## PE P-18:1_18:3

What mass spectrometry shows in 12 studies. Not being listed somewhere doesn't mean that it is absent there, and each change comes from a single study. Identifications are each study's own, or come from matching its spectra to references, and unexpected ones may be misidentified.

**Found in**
• blood plasma (Mus musculus)	3 studies
• subcutaneous adipose tissue (Homo sapiens)	1 study
• visceral adipose tissue (Homo sapiens)	1 study
• blood plasma (Homo sapiens)	1 study
• MCF-7 cells (Homo sapiens)	1 study
• A549 cells (Homo sapiens)	1 study
• HT-1080 cells (Homo sapiens)	1 study
• heart (Mus musculus)	1 study
• bone marrow-derived macrophages (Mus musculus)	1 study
• white adipose tissue (Myotis lucifugus)	1 study

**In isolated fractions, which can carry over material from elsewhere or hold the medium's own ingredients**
• skeletal muscle, mitochondria (Homo sapiens)	1 study
• kidney cortex, mitochondria (Rattus norvegicus)	1 study

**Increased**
• TLR2 ligand (48 h) vs untreated [bone marrow-derived macrophages from male C57BL/6J mice]: 2.5x (n=4)
• TLR7 ligand (48 h) vs untreated [bone marrow-derived macrophages from male C57BL/6J mice]: 2.6x (n=4)
• TLR9 ligand (48 h) vs untreated [bone marrow-derived macrophages from male C57BL/6J mice]: 3.2x (n=4)
• TLR7 ligand (24 h) vs untreated [bone marrow-derived macrophages differentiated in culture from C57BL/6J mice]: 1.6x (n=4)
• TLR2 ligand (48 h) vs untreated [bone marrow-derived macrophages differentiated in culture from C57BL/6J mice]: 1.7x (n=4)
• TLR7 ligand (48 h) vs untreated [bone marrow-derived macrophages differentiated in culture from C57BL/6J mice]: 2.2x (n=4)
• TLR9 ligand (48 h) vs untreated [bone marrow-derived macrophages differentiated in culture from C57BL/6J mice]: 1.9x (n=4)
• TLR2 ligand (48 h) vs untreated, TRIF knockout [bone marrow-derived macrophages from C57BL/6J mice]: 1.9x (n=4)
• TLR2 ligand (48 h) vs untreated [bone marrow-derived macrophages from C57BL/6J mice]: 1.7x (n=4)
• TLR7 ligand (48 h) vs untreated [bone marrow-derived macrophages from C57BL/6J mice]: 2.3x (n=4)
• TLR9 ligand (48 h) vs untreated [bone marrow-derived macrophages from C57BL/6J mice]: 1.7x (n=4)
• TLR4 ligand vs untreated, in IFNAR knockout cells [bone marrow-derived macrophages from C57BL/6J mice, IFNAR knockout]: 1.5x (n=4)

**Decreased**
• high-fat diet for 10 weeks vs chow diet, both in adult mice [blood plasma of male C57BL/6 mice]: 11x (n=10)
• TLR3 ligand (48 h) vs untreated [bone marrow-derived macrophages differentiated in culture from C57BL/6J mice]: quantified only in untreated 48 h (n=4)
• TLR3 ligand (48 h) vs untreated [bone marrow-derived macrophages from C57BL/6J mice]: 1.7x (n=4)
• interferon-beta vs untreated [bone marrow-derived macrophages from C57BL/6J mice, wild-type]: 1.5x (n=4)
• TLR4 ligand plus interferon-gamma vs untreated, in IFNAR knockout cells [bone marrow-derived macrophages from C57BL/6J mice, IFNAR knockout]: 2x (n=4)